# Candida albicans CAALFM_C406730CA (Imp2'p)

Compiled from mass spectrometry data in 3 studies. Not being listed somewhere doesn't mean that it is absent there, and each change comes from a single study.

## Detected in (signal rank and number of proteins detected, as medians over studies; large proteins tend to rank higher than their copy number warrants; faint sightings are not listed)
cultured cells  rank 1700 of 3800 (2 studies, 1700 to 1800)
bone marrow-derived macrophages (Mus musculus with Candida albicans)  rank 4900 of 9300 (1 study)

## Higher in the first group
Lee medium vs YNB minimal medium [Candida albicans SC5314 cells]: 2.4-fold (n=4)